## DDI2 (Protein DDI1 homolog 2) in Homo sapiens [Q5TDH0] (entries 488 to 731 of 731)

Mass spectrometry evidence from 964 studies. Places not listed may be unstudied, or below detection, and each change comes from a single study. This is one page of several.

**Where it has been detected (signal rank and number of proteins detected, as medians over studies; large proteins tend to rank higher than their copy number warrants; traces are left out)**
intermediate monocytes; no. 2600 of 4100 (1 study)
granulosa cells; no. 3100 of 5700 (1 study)
foreskin fibroblasts; no. 3500 of 7200 (1 study)
GSC456 glioblastoma stem cells; no. 3500 of 7000 (1 study)
LX-2 cells; no. 3500 of 7300 (2 studies, 3200 to 3900)
premotor cortex; no. 2500 of 3700 (1 study)
bone marrow mesenchymal stromal cells; no. 3200 of 5800 (1 study)
pluripotent stem cell-derived neurons; no. 2700 of 4100 (1 study)
MDA-MB-231 cells; no. 3200 of 5800 (16 studies, middle half 2600 to 4100)
glioblastoma cells; no. 3600 of 7200 (3 studies, 3000 to 4100)
iPSC-derived cardiac cells; no. 3500 of 6800 (1 study)
ES-2 cells; no. 2900 of 4800 (1 study)
A549-hACE2 cells (Homo sapiens with Severe acute respiratory syndrome coronavirus 2); no. 3400 of 6700 (1 study)
DKFZ-BT66 cells; no. 3200 of 5700 (1 study)
RPE-1 cells; no. 2900 of 4600 (1 study)
vertebra bone marrow; no. 3100 of 5400 (1 study)
A549-hACE2 cells; no. 3500 of 6700 (1 study)
limbal epithelial stem cells; no. 2700 of 4100 (1 study)
cerebral organoids; no. 3500 of 6800 (5 studies, 2700 to 4600)
RPTEC/TERT1 cells; no. 2700 of 4000 (1 study)
SiHa cells (Homo sapiens with Human papillomavirus type 16); no. 2700 of 3900 (1 study)
T24 cells; no. 3200 of 5700 (3 studies, 1400 to 3500)
patient-derived tumoroids; no. 3500 of 6600 (1 study)
WaGa cells (Homo sapiens with Merkel cell polyomavirus); no. 2800 of 4200 (1 study)
mesangial cells; no. 3600 of 6800 (1 study)
cerebellum; no. 2700 of 3900 (1 study)
A549 cells (Homo sapiens with Influenza A virus); no. 4100 of 8800 (2 studies, 2800 to 5300)
renal proximal tubular epithelial cells (Homo sapiens with BK polyomavirus); no. 3800 of 7500 (1 study)
substantia nigra; no. 3200 of 5200 (1 study)
iPSC-derived cardioids; no. 3000 of 4600 (1 study)
germinal vesicle oocytes; no. 3400 of 6000 (1 study)
UM-UC-3 cells; no. 3100 of 5200 (1 study)
SU.86.86 cells; no. 3900 of 7900 (1 study)
HBEC3-KT cells; no. 3000 of 4600 (1 study)
iPSC-derived astrocytes; no. 3700 of 6900 (2 studies, 3600 to 3800)
cultured adipocytes; no. 3400 of 6000 (1 study)
renal proximal tubular epithelial cells; no. 3800 of 7500 (1 study)
giant cell tumor of bone cells; no. 3700 of 7000 (1 study)
cancer-associated fibroblasts; no. 3600 of 6400 (1 study)
dentate gyrus; no. 3100 of 4900 (1 study)
AGS cells; no. 3300 of 5300 (3 studies, 3100 to 3700)
MelJuSo cells; no. 3700 of 6700 (1 study)
umbilical vein endothelial cells; no. 3400 of 5900 (3 studies, 3200 to 3600)
pericytes (Homo sapiens with Human immunodeficiency virus 1 with Severe acute respiratory syndrome coronavirus 2); no. 3600 of 6500 (1 study)
TT cells; no. 4100 of 8100 (1 study)
bone marrow mesenchymal stem cells; no. 3800 of 7100 (1 study)
differentiated neural progenitor cells; no. 3500 of 5900 (1 study)
glioma stem cells; no. 4200 of 8500 (2 studies, 3900 to 4500)
NCI-H2030 cells; no. 3400 of 5600 (2 studies, 3300 to 3500)
ERα-CALUX cells; no. 3200 of 4700 (1 study)
A549-ACE2 cells (Homo sapiens with Severe acute respiratory syndrome coronavirus 2); no. 3500 of 5700 (3 studies, 2000 to 3800)
temporal cortex; no. 3200 of 4800 (2 studies, 2800 to 3600)
pericytes (Homo sapiens with Severe acute respiratory syndrome coronavirus 2); no. 3700 of 6500 (1 study)
CaOV3 cells; no. 3300 of 5000 (1 study)
BJ-5ta cells; no. 3700 of 6400 (1 study)
pericytes; no. 3800 of 6500 (1 study)
GP2d cells; no. 3700 of 6200 (1 study)
HPNE cells; no. 3300 of 4900 (1 study)
SW1990 cells; no. 3900 of 7000 (1 study)
OCI-Ly1 cells; no. 4200 of 7900 (1 study)
A549-ACE2 cells; no. 3500 of 5700 (3 studies, 2100 to 3700)
HaCaT cells (Homo sapiens with Human alphaherpesvirus 1); no. 3800 of 6600 (1 study)
brain organoids (Homo sapiens with Oropouche virus); no. 3400 of 5200 (1 study)
mammary xenograft tumor (Homo sapiens with Mus musculus); no. 4200 of 8100 (1 study)
EA.hy926 cells; no. 4200 of 7900 (2 studies, 3600 to 4800)
intestinal epithelial cell monolayers; no. 3500 of 5500 (1 study)
thoracic aorta; no. 3900 of 6800 (1 study)
SK-N-BE(2) cells; no. 3800 of 6600 (2 studies, 3800 to 3900)
kidney tubular epithelial cells; no. 4600 of 9200 (1 study)
A549-ACE2 cells (Homo sapiens with Severe acute respiratory syndrome-related coronavirus); no. 3600 of 5700 (1 study)
A-498 cells; no. 4100 of 7400 (1 study)
K029A cells; no. 3900 of 6600 (1 study)
HFFF-TERT fibroblasts (Homo sapiens with Human betaherpesvirus 5); no. 4200 of 7800 (1 study)
MRC-5 cells (Homo sapiens with Simian adenovirus Y25 with Severe acute respiratory syndrome coronavirus 2); no. 3700 of 5900 (1 study)
osteoblasts; no. 4100 of 7100 (1 study)
MRC-5 cells; no. 3800 of 5900 (1 study)
exocrine pancreas parenchyma; no. 3800 of 5900 (1 study)
SK-N-BE(2) cells (Homo sapiens with Human alphaherpesvirus 3); no. 3700 of 5600 (1 study)
pancreatic stroma; no. 3700 of 5300 (1 study)
left ventricle; no. 4000 of 6200 (3 studies, 2700 to 4500)
HFFF2 cells; no. 4100 of 6700 (1 study)
HMC3 cells; no. 4600 of 8200 (1 study)
OVCAR-8 cells; no. 4200 of 6600 (1 study)
HCCLM3 cells; no. 4000 of 5800 (1 study)
ovarian clear cell carcinoma cells; no. 4100 of 6100 (1 study)
1BR3-hTERT cells; no. 4600 of 7400 (1 study)
LM2 cells; no. 4600 of 7400 (1 study)
liver sinusoidal endothelial cells; no. 4600 of 6800 (1 study)
D283 Med cells; no. 5500 of 9600 (1 study)
fibroblasts; no. 4900 of 7500 (2 studies, 4800 to 4900)
cardiac organoids; no. 4600 of 6600 (1 study)
fibroblasts (Homo sapiens with Murine respirovirus); no. 4900 of 7300 (1 study)
LS1034 cells; no. 5100 of 7900 (1 study)
cultured cancer cells; no. 5300 of 8300 (1 study)
OV231 cells; no. 5000 of 7200 (1 study)
iPSC-derived astrocytes (Homo sapiens with JC polyomavirus); no. 5200 of 7600 (1 study)

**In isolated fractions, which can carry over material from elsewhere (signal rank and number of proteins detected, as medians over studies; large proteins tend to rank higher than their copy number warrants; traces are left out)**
red blood cells, membranes; no. 110 of 770 (2 studies, 100 to 120)
hemodialysis filter membrane eluate, eluate; no. 190 of 1000 (1 study)
blood, depleted of abundant proteins; no. 210 of 1100 (1 study)
seminal plasma, extracellular vesicles; no. 430 of 2200 (1 study)
naive pluripotent stem cells, chromatin; no. 1000 of 5600 (1 study)
K562 cells, NP-40-soluble fraction; no. 1100 of 5400 (1 study)
HEK293 cells, cytosol; no. 920 of 3500 (1 study)
HEK293F cells, cytoplasm; no. 1300 of 5700 (1 study)
BLaER1 cells, chromatin; no. 1300 of 4800 (1 study)
Jurkat cells, extracellular vesicles; no. 1300 of 4600 (1 study)
IMR-90 cells, insoluble fraction; no. 1900 of 7300 (1 study)

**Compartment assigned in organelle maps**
cytosol; U2OS cells, NCI-H2009 cells, Flp-In 293 cells, SGBS preadipocytes, CFBE41o- cells, A549 cells

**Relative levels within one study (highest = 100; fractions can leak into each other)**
haematopoietic and lymphoid cancer cell lines 100, large intestine cancer cell lines 61, breast cancer cell lines 53, liver cancer cell lines 52, down to biliary tract cancer cell lines 22
SUM185PE cells 100, MDA-MB-453 cells 60, BT-549 cells 53, HCC2157 cells 44, down to HCC1599 cells 36
embryoid bodies 100, induced pluripotent stem cells 93, foreskin fibroblasts 52
embryoid bodies 100, embryonic stem cells 84, foreskin fibroblasts 57
SET-2 cells 100, UT-7 cells 66, HEL92.1.7 cells 53, SD-1 cells 47, down to THP-1 cells 23
G-361 cells 100, A375 cells 84, SK-MEL-3 cells 54, SK-MEL-1 cells 45, down to RPMI-7951 cells 29
white adipose tissue 100, stromal vascular fraction 75, adipocytes 30
HEK293T cells 100, HCT116 cells 63, RPE1 cells 52, U2OS cells 52
HepG2 cells 100, Huh7 cells 79, HuH-6 cells 76, SNU-182 cells 69, down to PH5CH hepatocytes 28
K562 cells 100, Jurkat cells 88, LPS141 cells 66, MCF7 cells 53, down to NCI-H1975 cells 23
HPAC cells 100, MIA PaCa-2 cells 80, AsPC-1 cells 69, Panc 10.05 cells 63, down to SW1990 cells 37
K562 cells 100, HepG2 cells 46, GAMG cells 39, RKO cells 27, down to A549 cells 5
HepG2 cells 100, Huh7 cells 79, Huh-6 cells 76, SNU-182 cells 69, down to PH5CH cells 28
NCI-H23 cells culture medium 100, NCI-H1437 cells culture medium 61, NCI-H1975 cells culture medium 33
NIH:OVCAR-3 cells 100, A2780 cells 60, KURAMOCHI cells 45, IGROV1 cells 39, down to CaOV3 cells 16
fractions of neural stem cells: cytosol 100, whole 93, nucleus 34
MOLM-16 cells 100, K562 cells 88, NOMO-1 cells 21
fractions of HEK293T cells: whole 100, microsomes 52, SEC61b-positive ER membrane vesicles 40

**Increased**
7 days storage vs immediate processing, citrate tube, in large extracellular vesicles isolated from blood plasma of healthy adults: quantified only in Citrate 7 d (n=3)
BT-549 triple-negative breast cancer cells vs non-tumorigenic MCF-10A cells, in human BT-549 breast cancer cells vs human MCF-10A breast epithelial cells: 1.6× (n=9)
SARS-CoV-2 infection (24 h) vs mock, in human Calu-3 cells: 1.4× (n=3)
subarachnoid hemorrhage vs control, in cerebrospinal fluid from human patients: 2× (n=4)
orthochromatic stage vs polychromatophilic stage, in FACS-sorted erythroid cells from in vitro differentiation of human CD34+ hematopoietic stem and progenitor cells: 1.7× (n=4)
UVA irradiation (24 h) vs unirradiated, in human HaCaT keratinocyte cell line: 1.5× (n=5)
E326K GCase overexpression vs empty vector, in human Flp-In T-REx HEK293 cells inducibly expressing V5-FLAG-tagged GCase or empty vector: 1.3× (n=2)
L444P GCase overexpression vs empty vector, in human Flp-In T-REx HEK293 cells inducibly expressing V5-FLAG-tagged GCase or empty vector: 1.4× (n=2)
day 12 of HC3X differentiation vs day 0 undifferentiated, in human induced pluripotent stem cells undergoing hepatogenic differentiation: 1.9× (n=4)
day 20 of HC3X differentiation vs day 0 undifferentiated, in human induced pluripotent stem cells undergoing hepatogenic differentiation: 2× (n=4)
day 7 vs day 0 of differentiation, in human imBMEP-A immortalized bone marrow erythroid progenitor cells: 2.6× (n=8)
induced hepatocytes vs iPSCs, both control, in induced hepatocytes differentiated from human iPSCs in culture vs human induced pluripotent stem cells: 1.8× (n=5)
day 10 vs day 0 of neuronal differentiation, in H9 human embryonic stem cells differentiating into induced neurons by NGN2 induction: 1.4× (n=2)
day 12 vs day 0 of neuronal differentiation, in H9 human embryonic stem cells differentiating into induced neurons by NGN2 induction: 1.6× (n=2)
iPSC 201B7 vs parental dermal fibroblasts, in human induced pluripotent stem cells 201B7 vs human dermal fibroblasts HDF1388 in culture: 1.9× (n=3)
aneurysm tissue without thrombus vs control aorta, in infrarenal abdominal aorta tissue from human adults: 6.9× (n=5)
day 17 of differentiation vs day 0, in human induced pluripotent stem cells differentiated into keratinocytes in culture: 1.7× (n=5)
day 21 of differentiation vs day 0 iPSCs, in human Ff-I01 iPSCs differentiated into hepatocyte-like cells in 2D culture: 1.6× (n=3)
ATP6V1E1 knockdown vs non-targeting control, in lysosomes isolated by Lyso-IP from human K562 CRISPRi cells (total lysosomal extract): 1.6× (n=3)
differentiation day 3 (72 h) vs proliferating myoblasts (day -1), in immortalized human KM155C25 skeletal muscle satellite cells: 1.3× (n=3)
differentiation day 4 (96 h) vs proliferating myoblasts (day -1), in immortalized human KM155C25 skeletal muscle satellite cells: 1.5× (n=3)
co-culture with neural progenitor cells vs spheroids alone, in human MCF-7 breast cancer cells FACS-sorted from 3D spheroids: 1.5× (n=4)
CAF-induced MDSC vs immature dendritic cells, in monocyte-derived myeloid cells from healthy human blood donors: 2.2× (n=3)
Zika virus Pf13 (48 h) vs mock-infected, in human primary myoblasts from quadriceps muscle: quantified only in Pf13 48 h (n=3)
TGFb1 (20 ng/ml, 5 h) vs untreated, both with control siRNA, in conditioned medium of immortalized Duchenne muscular dystrophy human myotubes: 2.3× (n=3)
pancreatic ductal adenocarcinoma vs normal, in formalin-fixed paraffin-embedded pancreas tissue from people: 1.7× (n=9)
2 days after wounding vs 1 day after wounding, in full-thickness skin biopsies from leg wounds of healthy older adults: 1.8× (n=14)
7 days after wounding vs 1 day after wounding, in full-thickness skin biopsies from leg wounds of healthy older adults: 1.6× (n=14)
PMA-differentiated M0 macrophages vs undifferentiated THP-1 monocytes, in PMA-differentiated human THP-1 macrophages vs human THP-1 cells: 1.6× (n=3)
reconditioning with whole blood vs decellularized, in tissue-engineered human veins: 3.7× (n=15)

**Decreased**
adrenocortical tumour vs normal adrenal tissue, in adrenal gland tissue from children: 1.6× (n=32)
triple-negative breast tumor vs matched adjacent non-tumor tissue, in surgically resected breast tissue from patients with triple-negative breast cancer: 1.6× (n=9)
doxycycline-induced EWSR1-ERG knockdown vs untreated, in human CHLA-25 Ewing sarcoma cells with doxycycline-inducible EWSR1-ERG shRNA: 2× (n=3)
STM METTL3 inhibitor vs DMSO, in cultured human cells: 1.3× (n=4)
doxycycline-induced EWSR1-ERG knockdown vs untreated, in human EW-3 Ewing sarcoma cells with doxycycline-inducible EWSR1-ERG shRNA: 2.4× (n=3)
SBDS siRNA vs AllStars control siRNA, 2 days, in human foreskin fibroblast line hFF: 1.3× (n=3)
YRDC knockdown vs control knockdown, both in high threonine medium, in human GSC456 glioblastoma stem cells: 1.4× (n=4)
MRPS27 knockout vs wild type, in human HEK293 cells: 1.7× (n=4)
MRPS31 knockout vs wild type, in human HEK293 cells: 1.7× (n=4)
HNF4A DNA-binding domain deletion vs wild type, at day 9, in hepatic progenitor cells (day 9 of differentiation) derived from human embryonic stem cells: 1.8× (n=4)
Ngn2-induced neurons (18 days) vs hiPSCs, in human hiPSC-derived Ngn2-induced neurons vs human hiPSCs: 1.6× (n=2)
day 40 neurons vs undifferentiated iPSCs, in human iPSC-derived NGN2-induced glial-free excitatory neurons (igNeurons) differentiated from iPSCs: 1.6× (n=3)
day 14 of neuronal induction vs undifferentiated iPSCs, in human iPSC-derived cells carrying doxycycline-inducible NGN2, cultured feeder-free: 2× (n=3)
day 60 vs day 5 of maturation, wild type, in human iPSC-derived cardiomyocytes: 6× (n=3)
day 60 vs day 5 of maturation, cTnC D65A mutant, in human iPSC-derived cardiomyocytes: 28× (n=3)
passage 0 vs day 17 of differentiation, in human induced pluripotent stem cells differentiated into keratinocytes in culture: 1.7× (n=5)
HSV-1 (MOI 1, 5 days) vs mock infection, in human iPSC-derived (KOLF2.1J) neurons differentiated for 21 days: 1.8× (n=3)
day 7 of differentiation vs day 0 iPSCs, in human Ff-I01 iPSCs differentiated into hepatocyte-like cells in 2D culture: 1.8× (n=3)
day 9 of differentiation vs day 0 iPSCs, in human Ff-I01 iPSCs differentiated into hepatocyte-like cells in 2D culture: 1.4× (n=3)
chronic BRAF-inhibitor resistant vs parental, both DMSO-treated, in human K029A melanoma cells: 1.7× (n=3)
imatinib-resistant ImR vs parental K562, both drug-free, in human K562 chronic myeloid leukemia cells and their imatinib-resistant derivative ImR: 1.4× (n=4)
hypoxia (1% O2, 48 h) then 5-day normoxic recovery vs normoxia at day 25, in iPSC-derived kidney organoids at day 25 of differentiation: 1.7× (n=4)
day 34 vs day 22 of differentiation, in kidney organoids differentiated from human induced pluripotent stem cells: 2.4× (n=3)
severe alcohol-related hepatitis vs healthy liver, in RIPA-soluble protein fraction of human liver tissue: 1.9× (n=11)
MALAT1 knockdown vs negative control, in human LM3 hepatocellular carcinoma cells: 1.7× (n=3)
lung tumor vs normal tumor-adjacent tissue, in lung tissue of non-small cell lung cancer patients: 1.8× (n=25)
fibrotic uninvolved airways vs non-fibrotic control airways, in airway cells laser-microdissected from human lung tissue sections: quantified only in Non-fibrotic (n=6)
MDA-MB-231 triple-negative breast cancer cells vs non-tumorigenic MCF-10A cells, in human MDA-MB-231 breast cancer cells vs human MCF-10A breast epithelial cells: 3.1× (n=9)
P3H1 siRNA vs control siRNA, in human PANC-1 pancreatic cancer cells: 1.8× (n=3)
PC3 prostate cancer cells vs benign RWPE-1 cells, both in MEM, in human PC3 prostate cancer cells vs human RWPE-1 benign prostate epithelial cells: 4× (n=3)
day 3 vs day 0 of neuronal induction, 2D culture, in human ReNcell neural stem cells differentiated into neurons: 1.5× (n=2)
day 8 vs day 0 of neuronal induction, 2D culture, in human ReNcell neural stem cells differentiated into neurons: 2× (n=2)
day 18 vs day 0 of neuronal induction, 2D culture, in human ReNcell neural stem cells differentiated into neurons: 2.2× (n=2)
day 3 vs day 0 of neuronal induction, 3D culture, in human ReNcell neural stem cells differentiated into neurons: 1.3× (n=2); this study has 2 more such comparisons
retinoic acid in 10% FBS for 6 days vs undifferentiated, in human SH-SY5Y neuroblastoma cells: 1.8× (n=3)
retinoic acid then retinoic acid plus TPA in 10% FBS for 6 days vs undifferentiated, in human SH-SY5Y neuroblastoma cells: 1.8× (n=3)
retinoic acid in 3% FBS for 6 days vs undifferentiated, in human SH-SY5Y neuroblastoma cells: 1.6× (n=3)
SW620 vs SW480 cells, in human SW620 colorectal adenocarcinoma cells vs human SW480 colorectal adenocarcinoma cells: 1.5× (n=3)

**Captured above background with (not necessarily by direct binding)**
PLK1-3HA pull-down vs control pull-down, in anti-HA pull-downs from human cultured cells arrested in mitosis with nocodazole and treated with BI-2536: 23× (n=6)
RPN11-tag pull-down vs untagged wild-type control, both crosslinked, in streptavidin pull-downs from human HCT116 cells: quantified only in RPN11 bait (n=2)
anti-CCT3 IP vs mock IgG IP, cytoplasmic fraction, in pull-downs from the cytoplasmic fraction of DSP-crosslinked human HEK293-F cells: quantified only in cytoplasm CCT3 (n=4)
ubiquitin pull-down vs empty beads, in Strep-Tactin pull-downs from human HEK293T cell lysate: quantified only in ubiquitin (n=3)
GFP-TRIB3 N-terminal deletion pull-down vs GFP alone, in anti-GFP pull-downs from human HEK293T cells transiently expressing GFP-fusion proteins: 9.7× (n=3)
ZFAND1 N-terminal proteoform pull-down vs eDHFR control, in Virotrap particle anti-FLAG pull-downs from human HEK293T cells: quantified only in ZFAND1 proteoform (n=3)

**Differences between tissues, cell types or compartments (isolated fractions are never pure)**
embryonal carcinoma cells vs foreskin fibroblasts, in Homo sapiens: quantified only in EC cells (n=3)
primary adipocytes vs stromal vascular fraction, in Homo sapiens: 2.5× lower (n=7)
nucleus vs cytosol, resting cells, in Homo sapiens CD4+ T cells: 4.9× lower (n=3)
membrane/organelle fraction vs cytosol, resting cells, in Homo sapiens CD4+ T cells: 2.9× lower (n=3)
isolated cerebral vessels vs bulk cortical tissue, in cortical brain tissue of healthy adult humans: 2.5× lower (n=4)
fibroblasts vs iPSCs, in Homo sapiens: 1.6× lower (n=3)
foreskin fibroblasts vs H9 embryonic stem cells, in Homo sapiens: 1.5× lower (n=3)
foreskin fibroblasts vs HS980 embryonic stem cells, in Homo sapiens: 1.5× lower (n=3)
nuclear fraction vs cytoplasmic fraction, in Homo sapiens HEK293F cells: 2.2× lower (n=4)
microsomes vs cell lysate, in human HEK293T cells expressing cleavable epitope-tagged REEP5: 1.5× lower (n=3)
microsomes vs cell lysate, in human HEK293T cells expressing cleavable epitope-tagged SEC61b: 1.9× lower (n=3)
HepG2 cells vs PH5CH hepatocytes, in Homo sapiens: 3.3× higher (n=3)
HLE cells vs PH5CH hepatocytes, in Homo sapiens: 1.9× higher (n=3)
KURAMOCHI vs NIHOVCAR3 cells, in Homo sapiens: 2.2× lower (n=6)
KURAMOCHI vs CAOV3 cells, in Homo sapiens: 2.7× higher (n=6)
nucleus vs whole cell input, in human neural stem cells: 2.3× lower (n=4)
nucleus vs cytosol, in human neural stem cells: 2.6× lower (n=4)
red blood cells vs dermal interstitial fluid, in Homo sapiens: quantified only in red blood cells (n=5)
skull vs pelvis, in Homo sapiens: 1.8× higher (n=15)
visceral vs subcutaneous adipose tissue, in Homo sapiens: 1.9× lower (n=32)

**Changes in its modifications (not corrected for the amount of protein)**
K153 ubiquitylation (GlyGly on lysine) (Q5TDH0): atrial fibrillation vs sinus rhythm, in left atrial appendage tissue of patients undergoing cardiac valve surgery: 1.9× higher (n=3)
K283 ubiquitylation (GlyGly on lysine) (Q5TDH0): atrial fibrillation vs sinus rhythm, in left atrial appendage tissue of patients undergoing cardiac valve surgery: 2× higher (n=3)
K289 ubiquitylation (GlyGly on lysine) (Q5TDH0): atrial fibrillation vs sinus rhythm, in left atrial appendage tissue of patients undergoing cardiac valve surgery: 3.1× higher (n=3)
S106 phosphorylation (Q5TDH0): 10% serum (10 min) vs untreated, in human cardiac myocytes (HCM) in culture: 1.8× higher (n=4)
S106 phosphorylation (Q5TDH0): 10% serum (10 min) vs untreated, in human DLD-1 cells: 1.6× higher (n=4)
S106 phosphorylation (Q5TDH0): DYRK1B-SFB overexpression (doxycycline, 36 h) vs DYRK1B control line, in human RPE1 epithelial cells: 1.8× lower (n=2)
S128 phosphorylation (Q5TDH0): 10% serum (10 min) vs untreated, in human cardiac myocytes (HCM) in culture: 1.7× higher (n=4)
S194 phosphorylation (Q5TDH0): 30 min anti-IgM stimulation vs unstimulated, both with DMSO solvent, in human BL-2 Burkitt lymphoma cells: 5.2× higher (n=2)
S194 phosphorylation (Q5TDH0): 10% serum (10 min) vs untreated, in human BT-474 cells: 4.2× higher (n=4)
S194 phosphorylation (Q5TDH0): 10% serum (10 min) vs untreated, in human cardiac myocytes (HCM) in culture: 3.5× higher (n=4)
S194 phosphorylation (Q5TDH0): 10% serum (10 min) vs untreated, in human DLD-1 cells: 17× higher (n=4)
S194 phosphorylation (Q5TDH0): 10% serum (10 min) vs untreated, in human HaCaT cells: 27× higher (n=4)
S194 phosphorylation (Q5TDH0): 10% serum (10 min) vs untreated, in human HepG2 cells: 3.9× higher (n=4)
S194 phosphorylation (Q5TDH0): EGF 5 nM (10 min) vs unstimulated in parental cells, in human MCF7 breast cancer cells: 29× higher (n=3)
S194 phosphorylation (Q5TDH0): EGF 5 nM (10 min) vs unstimulated in LTED cells, in human MCF7 breast cancer cells: 28× higher (n=3)
S194 phosphorylation (Q5TDH0): EGF 5 nM (10 min) vs unstimulated in TAMR cells, in human MCF7 breast cancer cells: 49× higher (n=3)
S194 phosphorylation (Q5TDH0): 10% serum (10 min) vs untreated, in human MIA PaCa-2 cells: 2.7× higher (n=4)
S194 phosphorylation (Q5TDH0): 10% serum (10 min) vs untreated, in human ML-1 cells: 3.5× higher (n=4)
S194 phosphorylation (Q5TDH0): SCF (8 min) vs untreated, in human skin-derived mast cells cultured from skin: quantified only in SCF 8 min (n=3)
S194 phosphorylation (Q5TDH0): lipid-tethered Siglec-9 glycopolypeptide vs vehicle, both with LPS for 5 min, in CMAS knockout THP-1 macrophages stimulated with LPS: 1.9× higher (n=3)
S194 phosphorylation (Q5TDH0): trametinib (1 µM, 2 h) vs DMSO, in human WM239a melanoma cells stably expressing BRAF V600E: 22× lower (n=4)
S194 phosphorylation (Q5TDH0): 100 nM trametinib (2 h) vs DMSO, in human WM239a melanoma cells stably transfected with empty vector: 9.3× lower (n=4)
T104 phosphorylation (Q5TDH0): Salmonella infection (30 min) vs uninfected, in human HCT116 cells: 2.5× lower (n=3)
T104 phosphorylation (Q5TDH0): Salmonella infection (2 h) vs uninfected, in human HCT116 cells: 2× lower (n=3)